**SGPP1, Sphingosine-1-phosphate phosphatase 1 in Chlorocebus sabaeus [A0A0D9RN50]**

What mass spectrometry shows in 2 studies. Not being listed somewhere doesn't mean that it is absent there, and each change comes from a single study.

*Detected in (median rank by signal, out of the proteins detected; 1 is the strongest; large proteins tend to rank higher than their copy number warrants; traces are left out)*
- Vero E6 cells; no. 2300 of 4000 (1 study)
- Vero E6 cells (Chlorocebus sabaeus with Severe acute respiratory syndrome coronavirus 2); no. 2500 of 4300 (1 study)
- COS-7 cells; no. 3500 of 7900 (1 study)